Title: Homo sapiens RHCG (Ammonium transporter Rh type C) [Q9UBD6]

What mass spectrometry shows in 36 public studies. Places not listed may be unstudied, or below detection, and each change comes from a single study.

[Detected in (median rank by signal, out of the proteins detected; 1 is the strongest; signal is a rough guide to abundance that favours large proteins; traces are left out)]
saliva (microbial community with Homo sapiens); #140 of 1100 (1 study)
skin organoid epidermis; #520 of 7100 (1 study)
esophageal epithelium; #470 of 2500 (1 study)
urine; #450 of 2000 (7 studies, 340 to 810)
amniotic fluid cells; #660 of 2700 (1 study)
organotypic epidermis; #1000 of 6700 (1 study)
saliva; #390 of 960 (2 studies, 290 to 500)
sputum; #890 of 2200 (2 studies, 140 to 1600)
kidney; #1200 of 3800 (2 studies, 830 to 1500)
bronchial epithelial cells (Homo sapiens with Severe acute respiratory syndrome-related coronavirus); #1500 of 5400 (1 study)
bronchial epithelial cells (Homo sapiens with Severe acute respiratory syndrome coronavirus 2); #1500 of 5400 (1 study)
bronchial epithelial cells; #1500 of 5500 (1 study)
esophagus; #1100 of 2100 (5 studies, 33 to 2800)
kidney cortex; #2100 of 3100 (1 study)
head and neck squamous cell carcinoma tumor; #4300 of 9200 (1 study)
granulosa cells; #3200 of 4600 (1 study)

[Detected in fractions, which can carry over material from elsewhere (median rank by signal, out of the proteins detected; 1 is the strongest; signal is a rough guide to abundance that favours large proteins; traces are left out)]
urine, extracellular vesicles; #74 of 1100 (4 studies, 42 to 380)
amniotic fluid, extracellular vesicles; #420 of 3400 (3 studies, 290 to 1400)

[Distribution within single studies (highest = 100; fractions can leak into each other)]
SUM149PT cells 100, MCF7 cells 67, T47D cells 65, HCC1419 cells 65, down to MDA-MB-157 cells 52

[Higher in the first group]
extracellular vesicles isolated from human amniotic fluid; term vs second trimester gestation: 4x (n=6)
primary normal human bronchial epithelial cells (NHBE) grown in culture; DZNep vs vehicle, SARS-CoV infected: 2x (n=6)
primary normal human bronchial epithelial cells (NHBE) grown in culture; DZNep vs vehicle, SARS-CoV-2 infected: 1.5x (n=6)
adjacent non-tumour kidney tissue from patients with chromophobe renal cell carcinoma; chromophobe renal cell carcinoma tumour vs adjacent healthy kidney tissue: 10x (n=10)

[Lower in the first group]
esophageal biopsies from humans; Barrett's esophagus vs normal esophagus: 5.5x (n=5)
early-stage non-small cell lung cancer tumours; large cell neuroendocrine carcinoma vs adenocarcinoma: 1.4x (n=10)

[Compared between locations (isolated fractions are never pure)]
extracellular vesicles isolated by density gradient from postmortem brain tissue of individuals with Alzheimer's disease; density fraction 4 (endo-lysosomal-enriched EVs) vs fraction 1 (plasma membrane-enriched EVs): 2.7x lower (n=8)
extracellular vesicles isolated by density gradient from postmortem brain tissue of individuals with Alzheimer's disease; density fraction 8 vs fraction 1: 2.3x lower (n=5)